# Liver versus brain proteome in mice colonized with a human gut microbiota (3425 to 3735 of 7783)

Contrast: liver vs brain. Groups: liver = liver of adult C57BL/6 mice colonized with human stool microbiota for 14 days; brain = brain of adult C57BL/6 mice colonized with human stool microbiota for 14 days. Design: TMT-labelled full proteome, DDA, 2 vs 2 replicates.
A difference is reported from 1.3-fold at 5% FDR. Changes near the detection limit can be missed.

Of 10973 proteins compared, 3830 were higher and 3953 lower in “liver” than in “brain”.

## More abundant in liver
Protein-lysine N-methyltransferase EEF2KMT (Eef2kmt): 2.1x, 2/2 agree, q=0.001; Stress-70 protein, mitochondrial (Hspa9): 2.1x, 2/2 agree, q=0.0007; Protein PML (Pml): 2.1x, 2/2 agree, q=0.0006; Exosome complex exonuclease RRP42 (Exosc7): 2.1x, 2/2 agree, q=0.0006; Glutamine--tRNA ligase (Qars1): 2.1x, 2/2 agree, q=0.0007; Protein SEC13 homolog (Sec13): 2.1x, 2/2 agree, q=0.0007; Selenoprotein S (Selenos): 2.1x, 2/2 agree, q=0.0009; Ectonucleotide pyrophosphatase/phosphodiesterase family member 3 (Enpp3): 2.1x, 2/2 agree, q=0.0008; Diacylglycerol O-acyltransferase 1 (Dgat1): 2.1x, 2/2 agree, q=0.0007; Furin (Furin): 2.1x, 2/2 agree, q=0.001; Complement factor H (Cfh): 2.1x, 2/2 agree, q=0.0007; Bifunctional heparan sulfate N-deacetylase/N-sulfotransferase 1 (Ndst1): 2.1x, 2/2 agree, q=0.0007; Methionine aminopeptidase 1D, mitochondrial (Metap1d): 2.1x, 2/2 agree, q=0.0007; Transmembrane protein 176A (Tmem176a): 2.1x, 2/2 agree, q=0.004; Tubulin monoglutamylase TTLL4 (Ttll4): 2.1x, 2/2 agree, q=0.001; Eukaryotic initiation factor 4A-I (Eif4a1): 2.1x, 2/2 agree, q=0.0007; Neugrin (Ngrn): 2.1x, 2/2 agree, q=0.001; Lactotransferrin (Ltf): 2.1x, 2/2 agree, q=0.0008; Peroxisomal targeting signal 1 receptor (Pex5): 2.1x, 2/2 agree, q=0.001; Fibulin-1 (Fbln1): 2.1x, 2/2 agree, q=0.001; Histone acetyltransferase KAT8 (Kat8): 2.1x, 2/2 agree, q=0.0007.
Ergosterol biosynthetic protein 28 homolog (Erg28): 2.1x, 2/2 agree, q=0.0007; D-aspartate oxidase (Ddo): 2.1x, 2/2 agree, q=0.0007; Purine nucleoside phosphorylase (Pnp): 2.1x, 2/2 agree, q=0.0007; Stimulated by retinoic acid gene 6 protein-like (Stra6l): 2.1x, 2/2 agree, q=0.0007; Brain specific protein 5 (Zfp623): 2.1x, 2/2 agree, q=0.001; Growth arrest-specific protein 2 (Gas2): 2.1x, 2/2 agree, q=0.0007; Glycosylphosphatidylinositol-anchored high density lipoprotein-binding protein 1 (Gpihbp1): 2.1x, 2/2 agree, q=0.002; Dolichyl pyrophosphate Glc1Man9GlcNAc2 alpha-1,3-glucosyltransferase (Alg8): 2.1x, 2/2 agree, q=0.0007; Ig kappa chain V-VI region XRPC 44 (P01675): 2.1x, 2/2 agree, q=0.01; U3 small nucleolar RNA-associated protein 15 homolog (Utp15): 2.1x, 2/2 agree, q=0.0007; Glutathione peroxidase 3 (Gpx3): 2.1x, 2/2 agree, q=0.0009; TRAF-interacting protein with FHA domain-containing protein A (Tifa): 2.1x, 2/2 agree, q=0.0008; Solute carrier family 25 member 16 (Slc25a16): 2.1x, 2/2 agree, q=0.001; Ubiquitin carboxyl-terminal hydrolase 10 (Usp10): 2.1x, 2/2 agree, q=0.0007; Poly(A) RNA polymerase GLD2 (Tent2): 2.1x, 2/2 agree, q=0.0009; Hect domain and RLD 3 (Herc3): 2.1x, 2/2 agree, q=0.0007; Cytochrome P450 (Cyp2b23): 2.1x, 2/2 agree, q=0.004; Nuclear transcription factor, X-box-binding-like 1 (Nfxl1): 2.1x, 2/2 agree, q=0.0007; N-acetylated-alpha-linked acidic dipeptidase 2 (Naalad2): 2.1x, 2/2 agree, q=0.0007; Protein RRP5 homolog (Pdcd11): 2.1x, 2/2 agree, q=0.0007; HMG box-containing protein 1 (Hbp1): 2.1x, 2/2 agree, q=0.001.
L-threonine aldolase (Tha1): 2.1x, 2/2 agree, q=0.0007; Bile acid receptor (Nr1h4): 2.1x, 2/2 agree, q=0.0007; T-box transcription factor TBX2 (Tbx2): 2.1x, 2/2 agree, q=0.001; Ribosome-releasing factor 2, mitochondrial (Gfm2): 2.1x, 2/2 agree, q=0.0007; Receptor expression-enhancing protein 4 (Reep4): 2.1x, 2/2 agree, q=0.001; Ubiquitin carboxyl-terminal hydrolase 16 (Usp16): 2.1x, 2/2 agree, q=0.0007; DnaJ homolog subfamily B member 9 (Dnajb9): 2.1x, 2/2 agree, q=0.0009; NACHT, LRR and PYD domains-containing protein 6 (Nlrp6): 2.1x, 2/2 agree, q=0.0008; Large ribosomal subunit protein uL30-like 1 (Rpl7l1): 2.1x, 2/2 agree, q=0.0007; Coatomer subunit delta (Arcn1): 2.1x, 2/2 agree, q=0.0007; ATP-citrate synthase (Acly): 2.1x, 2/2 agree, q=0.001; Transcription factor CP2-like protein 1 (Tfcp2l1): 2.1x, 2/2 agree, q=0.002; Phosphatidylinositol transfer protein beta isoform (Pitpnb): 2.1x, 2/2 agree, q=0.0008; Ras-related protein Rab-43 (Rab43): 2.1x, 2/2 agree, q=0.0008; D-glutamate cyclase, mitochondrial (Dglucy): 2.1x, 2/2 agree, q=0.0007; H/ACA ribonucleoprotein complex subunit 1 (Gar1): 2.1x, 2/2 agree, q=0.0009; Folate receptor beta (Folr2): 2.1x, 2/2 agree, q=0.005; Ubiquitin-conjugating enzyme E2 S (Ube2s): 2.1x, 2/2 agree, q=0.001; DENN domain-containing protein 2A (Dennd2a): 2.1x, 2/2 agree, q=0.01; Serine/threonine-protein kinase 38 (Stk38): 2.1x, 2/2 agree, q=0.0007; Rho-related BTB domain-containing protein 1 (Rhobtb1): 2.1x, 2/2 agree, q=0.002.
3'-5' exoribonuclease 1 (Eri1): 2.1x, 2/2 agree, q=0.0009; Small ribosomal subunit protein mS33 (Mrps33): 2.1x, 2/2 agree, q=0.0007; Ribosome biogenesis protein SLX9 homolog (Slx9): 2.1x, 2/2 agree, q=0.007; Stabilin-1 (Stab1): 2.1x, 2/2 agree, q=0.0007; Ribosomal L1 domain-containing protein 1 (Rsl1d1): 2.1x, 2/2 agree, q=0.0007; Endothelial differentiation-related factor 1 (Edf1): 2.1x, 2/2 agree, q=0.0007; Transcriptional adapter 3 (Tada3): 2.1x, 2/2 agree, q=0.0008; mRNA decay activator protein ZFP36L2 (Zfp36l2): 2.1x, 2/2 agree, q=0.0007; Nucleolar complex protein 4 homolog (Noc4l): 2.1x, 2/2 agree, q=0.0008; Nascent polypeptide-associated complex subunit alpha, muscle-specific form (Naca): 2.1x, 2/2 agree, q=0.0008; Potassium voltage-gated channel subfamily KQT member 1 (Kcnq1): 2.1x, 2/2 agree, q=0.001; TLC domain-containing protein 4 (Tlcd4): 2.1x, 2/2 agree, q=0.01; Signal transducer and activator of transcription 3 (Stat3): 2x, 2/2 agree, q=0.0007; NAD-capped RNA hydrolase NUDT12 (Nudt12): 2x, 2/2 agree, q=0.0007; ATP-binding cassette sub-family C member 10 (Abcc10): 2x, 2/2 agree, q=0.0007; Regulator of G-protein signaling 19 (Rgs19): 2x, 2/2 agree, q=0.002; E3 ubiquitin-protein ligase RNF185 (Rnf185): 2x, 2/2 agree, q=0.0007; Glutathione hydrolase 6 (Ggt6): 2x, 2/2 agree, q=0.001; RCC1-like G exchanging factor-like protein (Rcc1l): 2x, 2/2 agree, q=0.0008; Myeloid cell nuclear differentiation antigen-like protein (Mndal): 2x, 2/2 agree, q=0.0008; Zinc finger protein ZFPM2 (Zfpm2): 2x, 2/2 agree, q=0.003.
Protein transport protein Sec31A (Sec31a): 2x, 2/2 agree, q=0.0007; Isocitrate dehydrogenase [NADP], mitochondrial (Idh2): 2x, 2/2 agree, q=0.0008; Spondin-2 (Spon2): 2x, 2/2 agree, q=0.002; Bis(monoacylglycero)phosphate synthase CLN5 (Cln5): 2x, 2/2 agree, q=0.0008; U3 small nucleolar ribonucleoprotein protein IMP3 (Imp3): 2x, 2/2 agree, q=0.0007; Chordin (Chrd): 2x, 2/2 agree, q=0.002; SRA stem-loop-interacting RNA-binding protein, mitochondrial (Slirp): 2x, 2/2 agree, q=0.0007; V-set and transmembrane domain-containing protein 2B (Vstm2b): 2x, 2/2 agree, q=0.01; Protein FAM136A (Fam136a): 2x, 2/2 agree, q=0.003; Optineurin (Optn): 2x, 2/2 agree, q=0.0008; Tripartite motif-containing protein 14 (Trim14): 2x, 2/2 agree, q=0.0007; DNA-directed RNA polymerase I subunit RPA1 (Polr1a): 2x, 2/2 agree, q=0.001; ADP-ribose glycohydrolase OARD1 (Oard1): 2x, 2/2 agree, q=0.001; SUZ RNA-binding domain-containing (Szrd1): 2x, 2/2 agree, q=0.0009; Polymerase delta-interacting protein 2 (Poldip2): 2x, 2/2 agree, q=0.0007; Pituitary tumor-transforming gene 1 protein-interacting protein (Pttg1ip): 2x, 2/2 agree, q=0.001; Docking protein 3 (Dok3): 2x, 2/2 agree, q=0.001; Purine nucleoside phosphorylase (Pnp2): 2x, 2/2 agree, q=0.004; Translation initiation factor eIF2 assembly protein (Cdc123): 2x, 2/2 agree, q=0.0008; Dual specificity testis-specific protein kinase 2 (Tesk2): 2x, 2/2 agree, q=0.0007; Serine/threonine-protein kinase/endoribonuclease IRE1 (Ern1): 2x, 2/2 agree, q=0.0009.
Translational activator of cytochrome c oxidase 1 (Taco1): 2x, 2/2 agree, q=0.0007; Eukaryotic translation initiation factor 2 subunit 2 (Eif2s2): 2x, 2/2 agree, q=0.0007; H/ACA ribonucleoprotein complex subunit 2 (Nhp2): 2x, 2/2 agree, q=0.001; TBC1 domain family member 8B (Tbc1d8b): 2x, 2/2 agree, q=0.0007; Rieske domain-containing protein (Rfesd): 2x, 2/2 agree, q=0.0007; Mitogen-activated protein kinase kinase kinase 6 (Map3k6): 2x, 2/2 agree, q=0.0008; Guanine nucleotide-binding protein subunit alpha-14 (Gna14): 2x, 2/2 agree, q=0.0007; SPRY domain-containing SOCS box protein 2 (Spsb2): 2x, 2/2 agree, q=0.001; Protein Atg16l2 (Atg16l2): 2x, 2/2 agree, q=0.002; Pre-rRNA-processing protein TSR1 homolog (Tsr1): 2x, 2/2 agree, q=0.0007; c-Myc-binding protein (Mycbp): 2x, 2/2 agree, q=0.0007; Hydroxysteroid dehydrogenase-like protein 2 (Hsdl2): 2x, 2/2 agree, q=0.0009; Large ribosomal subunit protein uL16m (Mrpl16): 2x, 2/2 agree, q=0.0007; Cadherin EGF LAG seven-pass G-type receptor 1 (Celsr1): 2x, 2/2 agree, q=0.0008; Protein-associating with the carboxyl-terminal domain of ezrin (Scyl3): 2x, 2/2 agree, q=0.0007; Myb-binding protein 1A (Mybbp1a): 2x, 2/2 agree, q=0.0007; Large ribosomal subunit protein bL9m (Mrpl9): 2x, 2/2 agree, q=0.0007; DNA helicase B (Helb): 2x, 2/2 agree, q=0.0007; Signal recognition particle 14 kDa protein (Srp14): 2x, 2/2 agree, q=0.0007; SH2 domain-containing protein 4A (Sh2d4a): 2x, 2/2 agree, q=0.0007; ADP-ribose glycohydrolase MACROD1 (Macrod1): 2x, 2/2 agree, q=0.003.
5'-3' exonuclease PLD4 (Pld4): 2x, 2/2 agree, q=0.0007; PIN2/TERF1-interacting telomerase inhibitor 1 (Pinx1): 2x, 2/2 agree, q=0.0009; Actin nucleation-promoting factor WAS (Was): 2x, 2/2 agree, q=0.003; Receptor-interacting serine/threonine-protein kinase 3 (Ripk3): 2x, 2/2 agree, q=0.0007; Ferrochelatase, mitochondrial (Fech): 2x, 2/2 agree, q=0.0007; Tubulin-specific chaperone cofactor E-like protein (Tbcel): 2x, 2/2 agree, q=0.0007; Uncharacterized protein C1orf122 homolog (B1ARW8): 2x, 2/2 agree, q=0.001; Cysteine-rich protein 1 (Crip1): 2x, 2/2 agree, q=0.002; Junctional adhesion molecule A (F11r): 2x, 2/2 agree, q=0.0007; Paxillin (Pxn): 2x, 2/2 agree, q=0.001; Protein phosphatase Mn(2+)-dependent 1K (Ppm1k): 2x, 2/2 agree, q=0.0007; Mitochondrial fission regulator 1 (Mtfr1): 2x, 2/2 agree, q=0.0007; Plasminogen activator inhibitor 2, macrophage (Serpinb2): 2x, 2/2 agree, q=0.002; Oxysterols receptor LXR-alpha (Nr1h3): 2x, 2/2 agree, q=0.0009; TRIO and F-actin-binding protein (Triobp): 2x, 2/2 agree, q=0.0007; GTPase IMAP family member 5 (Gimap5): 2x, 2/2 agree, q=0.0009; Mitochondrial inner membrane protease subunit 2 (Immp2l): 2x, 2/2 agree, q=0.0007; CCAAT/enhancer-binding protein zeta (Cebpz): 2x, 2/2 agree, q=0.0007; Beta-galactosidase-1-like protein (Glb1l): 2x, 2/2 agree, q=0.0007; Endonuclease III-like protein 1 (Nthl1): 2x, 2/2 agree, q=0.001; Caspase-9 (Casp9): 2x, 2/2 agree, q=0.0008.
Leucine-rich PPR motif-containing protein, mitochondrial (Lrpprc): 2x, 2/2 agree, q=0.0007; NEDD4-binding protein 2 (N4bp2): 2x, 2/2 agree, q=0.0007; Transducin beta-like protein 3 (Tbl3): 2x, 2/2 agree, q=0.0007; Pentatricopeptide repeat-containing protein 2, mitochondrial (Ptcd2): 2x, 2/2 agree, q=0.001; 28S rRNA (cytosine-C(5))-methyltransferase (Nop2): 2x, 2/2 agree, q=0.0007; Kinesin-like protein KIF1C (Kif1c): 2x, 2/2 agree, q=0.0007; Nucleoside diphosphate kinase B (Nme2): 2x, 2/2 agree, q=0.0009; Golgi SNAP receptor complex member 1 (Gosr1): 2x, 2/2 agree, q=0.0008.

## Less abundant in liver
F-box only protein 27 (Fbxo27): 2.6x, 2/2 agree, q=0.0007; Receptor-type tyrosine-protein phosphatase epsilon (Ptpre): 2.6x, 2/2 agree, q=0.0006; Intraflagellar transport protein 22 homolog (Ift22): 2.6x, 2/2 agree, q=0.0008; Transmembrane protein 266 (Tmem266): 2.6x, 2/2 agree, q=0.005; Leucine-rich repeat LGI family member 4 (Lgi4): 2.6x, 2/2 agree, q=0.001; SMC5-SMC6 complex localization factor protein 1 (Slf1): 2.6x, 2/2 agree, q=0.0006; Fatty acid 2-hydroxylase (Fa2h): 2.6x, 2/2 agree, q=0.002; AP-3 complex subunit delta-1 (Ap3d1): 2.6x, 2/2 agree, q=0.0006; Hexosaminidase D (Hexd): 2.6x, 2/2 agree, q=0.001; Serine/threonine-protein phosphatase 2A catalytic subunit alpha isoform (Ppp2ca): 2.6x, 2/2 agree, q=0.0006; Protein FAM110B (Fam110b): 2.6x, 2/2 agree, q=0.001; Guanosine-3',5'-bis(diphosphate) 3'-pyrophosphohydrolase MESH1 (Hddc3): 2.6x, 2/2 agree, q=0.0006; Diphosphoinositol polyphosphate phosphohydrolase 3-alpha (Nudt10): 2.6x, 2/2 agree, q=0.0006.
Acyl-CoA-binding domain-containing protein 7 (Acbd7): 2.6x, 2/2 agree, q=0.0006; Protein phosphatase PTC7 homolog (Pptc7): 2.6x, 2/2 agree, q=0.0006; Phosphatase and actin regulator 3 (Phactr3): 2.6x, 2/2 agree, q=0.0007; Alpha-1-syntrophin (Snta1): 2.6x, 2/2 agree, q=0.0006; STE20/SPS1-related proline-alanine-rich protein kinase (Stk39): 2.6x, 2/2 agree, q=0.0006; Protein MAL2 (Mal2): 2.6x, 2/2 agree, q=0.001; Ubiquitin carboxyl-terminal hydrolase 46 (Usp46): 2.6x, 2/2 agree, q=0.0007; Matrix metalloproteinase-17 (Mmp17): 2.6x, 2/2 agree, q=0.0006; Disabled homolog 2-interacting protein (Dab2ip): 2.6x, 2/2 agree, q=0.0006; Netrin receptor UNC5B (Unc5b): 2.6x, 2/2 agree, q=0.002; 1-phosphatidylinositol 4,5-bisphosphate phosphodiesterase delta-1 (Plcd1): 2.6x, 2/2 agree, q=0.0007; Formin-like protein 2 (Fmnl2): 2.6x, 2/2 agree, q=0.0007; Protocadherin gamma A9 (Pcdhga9): 2.6x, 2/2 agree, q=0.0007.
Fibrosin-like 1 (Fbrsl1): 2.6x, 2/2 agree, q=0.001; Myosin light chain 6B (Myl6b): 2.6x, 2/2 agree, q=0.0007; Calsenilin (Kcnip3): 2.6x, 2/2 agree, q=0.002; Clathrin light chain B (Cltb): 2.6x, 2/2 agree, q=0.0006; Histone acetyltransferase KAT6A (Kat6a): 2.5x, 2/2 agree, q=0.003; Intersectin-1 (Itsn1): 2.5x, 2/2 agree, q=0.0006; Charged multivesicular body protein 5 (Chmp5): 2.5x, 2/2 agree, q=0.0006; Consortin (Cnst): 2.5x, 2/2 agree, q=0.0006; Bcl-2-like protein 2 (Bcl2l2): 2.5x, 2/2 agree, q=0.0006; Ras-related protein Rab-6A (Rab6a): 2.5x, 2/2 agree, q=0.0006; Corticotropin-releasing factor receptor 1 (Crhr1): 2.5x, 2/2 agree, q=0.0007; Prominin-1 (Prom1): 2.5x, 2/2 agree, q=0.0006; Charged multivesicular body protein 4c (Chmp4c): 2.5x, 2/2 agree, q=0.002.
N-chimaerin (Chn1): 2.5x, 2/2 agree, q=0.0006; Glutamate receptor ionotropic, NMDA 3A (Grin3a): 2.5x, 2/2 agree, q=0.002; Sodium bicarbonate cotransporter 3 (Slc4a7): 2.5x, 2/2 agree, q=0.001; Sodium-dependent noradrenaline transporter (Slc6a2): 2.5x, 2/2 agree, q=0.001; Protein sidekick-2 (Sdk2): 2.5x, 2/2 agree, q=0.0006; WD repeat domain 17 (Wdr17): 2.5x, 2/2 agree, q=0.0006; Carbonyl reductase [NADPH] 3 (Cbr3): 2.5x, 2/2 agree, q=0.0009; Neuron-specific vesicular protein calcyon (Caly): 2.5x, 2/2 agree, q=0.002; RIKEN cDNA 2410002F23 gene (2410002F23Rik): 2.5x, 2/2 agree, q=0.0007; Sodium leak channel NALCN (Nalcn): 2.5x, 2/2 agree, q=0.0007; Megakaryocyte-associated tyrosine-protein kinase (Matk): 2.5x, 2/2 agree, q=0.001; Voltage-dependent L-type calcium channel subunit beta-2 (Cacnb2): 2.5x, 2/2 agree, q=0.008; Matrin-3 (Matr3): 2.5x, 2/2 agree, q=0.0006.
Synemin (Synm): 2.5x, 2/2 agree, q=0.0006; Drebrin-like protein (Dbnl): 2.5x, 2/2 agree, q=0.0006; 1-acyl-sn-glycerol-3-phosphate acyltransferase alpha (Agpat1): 2.5x, 2/2 agree, q=0.002; Glypican-5 (Gpc5): 2.5x, 2/2 agree, q=0.001; Volume-regulated anion channel subunit LRRC8A (Lrrc8a): 2.5x, 2/2 agree, q=0.0006; Vacuolar protein sorting-associated protein 33B (Vps33b): 2.5x, 2/2 agree, q=0.0006; Methyltransferase-like protein 22 (Mettl22): 2.5x, 2/2 agree, q=0.0006; Lethal(2) giant larvae protein homolog 1 (Llgl1): 2.5x, 2/2 agree, q=0.0008; Protein transport protein Sec61 subunit alpha isoform 2 (Sec61a2): 2.5x, 2/2 agree, q=0.0007; Serine/threonine-protein phosphatase 2A 55 kDa regulatory subunit B alpha isoform (Ppp2r2a): 2.5x, 2/2 agree, q=0.0006; Phosphatidylinositol polyphosphate 5-phosphatase type IV (Inpp5e): 2.5x, 2/2 agree, q=0.0006; NMDA receptor synaptonuclear signaling and neuronal migration factor (Nsmf): 2.5x, 2/2 agree, q=0.001; WW domain-binding protein 2 (Wbp2): 2.5x, 2/2 agree, q=0.0006.
Endosome/lysosome-associated apoptosis and autophagy regulator 1 (Elapor1): 2.5x, 2/2 agree, q=0.0009; Netrin-G2 (Ntng2): 2.5x, 2/2 agree, q=0.0009; Tudor and KH domain-containing protein (Tdrkh): 2.5x, 2/2 agree, q=0.0006; Glycogenin-1 (Gyg1): 2.5x, 2/2 agree, q=0.0007; Phosphatidylinositol-3,5-bisphosphate 3-phosphatase MTMR2 (Mtmr2): 2.5x, 2/2 agree, q=0.0006; XK-related protein 6 (Xkr6): 2.5x, 2/2 agree, q=0.0006; Protein unc-79 homolog (Unc79): 2.5x, 2/2 agree, q=0.0006; Acid sphingomyelinase-like phosphodiesterase 3b (Smpdl3b): 2.5x, 2/2 agree, q=0.0007; E3 ubiquitin-protein ligase RNF34 (Rnf34): 2.5x, 2/2 agree, q=0.0007; Zinc finger CCHC domain-containing protein 14 (Zcchc14): 2.5x, 2/2 agree, q=0.001; Peripherin (Prph): 2.5x, 2/2 agree, q=0.001; Sprouty-related, EVH1 domain-containing protein 2 (Spred2): 2.5x, 2/2 agree, q=0.0006; Ankyrin repeat domain-containing protein 13D (Ankrd13d): 2.5x, 2/2 agree, q=0.0009.
Dynactin subunit 4 (Dctn4): 2.5x, 2/2 agree, q=0.0006; RAB11-binding protein RELCH (Relch): 2.5x, 2/2 agree, q=0.0006; Casein kinase II subunit alpha' (Csnk2a2): 2.5x, 2/2 agree, q=0.0006; Late secretory pathway protein AVL9 homolog (Avl9): 2.5x, 2/2 agree, q=0.0006; Anoctamin-8 (Ano8): 2.5x, 2/2 agree, q=0.0006; Pre-B-cell leukemia transcription factor-interacting protein 1 (Pbxip1): 2.5x, 2/2 agree, q=0.0009; Myotubularin-related protein 9 (Mtmr9): 2.5x, 2/2 agree, q=0.0006; Integral membrane protein 2A (Itm2a): 2.5x, 2/2 agree, q=0.001; Protein FAM241B (Fam241b): 2.5x, 2/2 agree, q=0.0006; Rhomboid domain-containing protein 2 (Rhbdd2): 2.5x, 2/2 agree, q=0.0006; Non-selective voltage-gated ion channel VDAC3 (Vdac3): 2.5x, 2/2 agree, q=0.0006; Adhesion G-protein coupled receptor G1 (Adgrg1): 2.5x, 2/2 agree, q=0.001; LHFPL tetraspan subfamily member 6 protein (Lhfpl6): 2.5x, 2/2 agree, q=0.001.
Sorting nexin-19 (Snx19): 2.5x, 2/2 agree, q=0.0006; Inositol hexakisphosphate and diphosphoinositol-pentakisphosphate kinase 1 (Ppip5k1): 2.5x, 2/2 agree, q=0.0009; N-terminal Xaa-Pro-Lys N-methyltransferase 1 (Ntmt1): 2.5x, 2/2 agree, q=0.001; Arf-GAP with Rho-GAP domain, ANK repeat and PH domain-containing protein 2 (Arap2): 2.5x, 2/2 agree, q=0.0006; Neural proliferation differentiation and control protein 1 (Npdc1): 2.5x, 2/2 agree, q=0.02; Huntingtin (Htt): 2.5x, 2/2 agree, q=0.0006; Phosphatidylinositol transfer protein alpha isoform (Pitpna): 2.5x, 2/2 agree, q=0.001; PRA1 family protein 3 (Arl6ip5): 2.5x, 2/2 agree, q=0.0006; CDK5 and ABL1 enzyme substrate 2 (Cables2): 2.5x, 2/2 agree, q=0.0008; Retinal dehydrogenase 2 (Aldh1a2): 2.5x, 2/2 agree, q=0.001; TATA box-binding protein-like 1 (Tbpl1): 2.5x, 2/2 agree, q=0.0006; A-type potassium channel modulatory protein DPP6 (Dpp6): 2.5x, 2/2 agree, q=0.0007; Vesicle-associated membrane protein 3 (Vamp3): 2.5x, 2/2 agree, q=0.0007.
Serine/threonine-protein kinase TAO2 (Taok2): 2.5x, 2/2 agree, q=0.0008; Protocadherin Fat 2 (Fat2): 2.5x, 2/2 agree, q=0.001; AMP deaminase 3 (Ampd3): 2.5x, 2/2 agree, q=0.0006; Metal transporter CNNM2 (Cnnm2): 2.5x, 2/2 agree, q=0.0006; Ubiquitin carboxyl-terminal hydrolase MINDY-2 (Mindy2): 2.5x, 2/2 agree, q=0.0006; Interleukin-33 (Il33): 2.5x, 2/2 agree, q=0.0006; Coiled-coil domain-containing 92B (Ccdc92b): 2.5x, 2/2 agree, q=0.001; Follistatin-related protein 5 (Fstl5): 2.5x, 2/2 agree, q=0.0008; Inositol monophosphatase 1 (Impa1): 2.5x, 2/2 agree, q=0.0006; A-type potassium channel modulatory protein KCNIP1 (Kcnip1): 2.5x, 2/2 agree, q=0.0009; Guanine nucleotide-binding protein subunit alpha-13 (Gna13): 2.5x, 2/2 agree, q=0.0006; Low-density lipoprotein receptor-related protein 12 (Lrp12): 2.5x, 2/2 agree, q=0.0007; Syntaxin-16 (Stx16): 2.5x, 2/2 agree, q=0.0006.
Leukocyte elastase inhibitor A (Serpinb1a): 2.5x, 2/2 agree, q=0.006; Actin-related protein 2/3 complex subunit 5-like protein (Arpc5l): 2.5x, 2/2 agree, q=0.0006; Cerebellar degeneration-related protein 2-like (Cdr2l): 2.5x, 2/2 agree, q=0.003; Sickle tail protein (Skt): 2.5x, 2/2 agree, q=0.0006; P2Y purinoceptor 12 (P2ry12): 2.5x, 2/2 agree, q=0.0009; Glutamate receptor-interacting protein 2 (Grip2): 2.5x, 2/2 agree, q=0.001; Arfaptin-2 (Arfip2): 2.4x, 2/2 agree, q=0.0009; RasGEF domain family, member 1A (Rasgef1a): 2.4x, 2/2 agree, q=0.0006; Excitatory amino acid transporter 3 (Slc1a1): 2.4x, 2/2 agree, q=0.0007; Transmembrane protein 237 (Tmem237): 2.4x, 2/2 agree, q=0.0006; MRG/MORF4L-binding protein (Mrgbp): 2.4x, 2/2 agree, q=0.0006; Synaptotagmin-16 (Syt16): 2.4x, 2/2 agree, q=0.005; Netrin receptor DCC (Dcc): 2.4x, 2/2 agree, q=0.0006.
Docking protein 4 (Dok4): 2.4x, 2/2 agree, q=0.0009; Voltage-dependent L-type calcium channel subunit beta-4 (Cacnb4): 2.4x, 2/2 agree, q=0.002; Cyclin-dependent kinase 5 activator 1 (Cdk5r1): 2.4x, 2/2 agree, q=0.0006; Spermatogenesis-associated protein 2 (Spata2): 2.4x, 2/2 agree, q=0.0006; Membrane-associated guanylate kinase, WW and PDZ domain-containing protein 2 (Magi2): 2.4x, 2/2 agree, q=0.0007; WD repeat-containing protein 1 (Wdr1): 2.4x, 2/2 agree, q=0.0006; WD repeat-containing protein 41 (Wdr41): 2.4x, 2/2 agree, q=0.0007; Receptor-type tyrosine-protein phosphatase R (Ptprr): 2.4x, 2/2 agree, q=0.001; Netrin receptor UNC5A (Unc5a): 2.4x, 2/2 agree, q=0.002; Inositol-tetrakisphosphate 1-kinase (Itpk1): 2.4x, 2/2 agree, q=0.0008; Vascular cell adhesion protein 1 (Vcam1): 2.4x, 2/2 agree, q=0.0007; Thimet oligopeptidase (Thop1): 2.4x, 2/2 agree, q=0.0006; Proenkephalin-B (Pdyn): 2.4x, 2/2 agree, q=0.0006.
Growth factor receptor-bound protein 2 (Grb2): 2.4x, 2/2 agree, q=0.0006; BTB/POZ domain-containing protein KCTD12 (Kctd12): 2.4x, 2/2 agree, q=0.0006; H(+)/Cl(-) exchange transporter 3 (Clcn3): 2.4x, 2/2 agree, q=0.0007; Guanine nucleotide-binding protein G(I)/G(S)/G(T) subunit beta-3 (Gnb3): 2.4x, 2/2 agree, q=0.02; ADP-ribosylation factor-like protein 8A (Arl8a): 2.4x, 2/2 agree, q=0.0006; Charged multivesicular body protein 4b (Chmp4b): 2.4x, 2/2 agree, q=0.0006; Metabotropic glutamate receptor 4 (Grm4): 2.4x, 2/2 agree, q=0.0006; Sodium channel protein type 8 subunit alpha (Scn8a): 2.4x, 2/2 agree, q=0.002; Protein C10 (Grcc10): 2.4x, 2/2 agree, q=0.0006; Glucosamine-6-phosphate deaminase 2 (Gnpda2): 2.4x, 2/2 agree, q=0.0006; [F-actin]-monooxygenase MICAL3 (Mical3): 2.4x, 2/2 agree, q=0.0007; Complement C1q tumor necrosis factor-related protein 5 (C1qtnf5): 2.4x, 2/2 agree, q=0.0007; Leucine zipper transcription factor-like protein 1 (Lztfl1): 2.4x, 2/2 agree, q=0.0006.